IKAROS family zinc finger 2 (IKZF2), Sus scrofa

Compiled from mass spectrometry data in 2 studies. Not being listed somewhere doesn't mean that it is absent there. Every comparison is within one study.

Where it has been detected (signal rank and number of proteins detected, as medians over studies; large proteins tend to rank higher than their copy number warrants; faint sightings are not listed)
* ileum [rank 2000 of 3300 (1 study)]
* proximal colon [rank 2100 of 3500 (1 study)]
* duodenum [rank 2100 of 3500 (1 study)]
* jejunum [rank 2100 of 3500 (1 study)]
* pancreatic ductal organoids [rank 5200 of 8300 (1 study)]